Biphenyl

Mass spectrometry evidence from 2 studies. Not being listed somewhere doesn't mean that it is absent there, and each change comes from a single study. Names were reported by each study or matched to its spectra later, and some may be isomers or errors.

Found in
* duodenum (Canis lupus familiaris)  1 study
* ileum (Canis lupus familiaris)  1 study
* colon (Canis lupus familiaris)  1 study
* rectum (Canis lupus familiaris)  1 study
* feces (Sus scrofa)  1 study
* feces (Sus scrofa with Escherichia coli)  1 study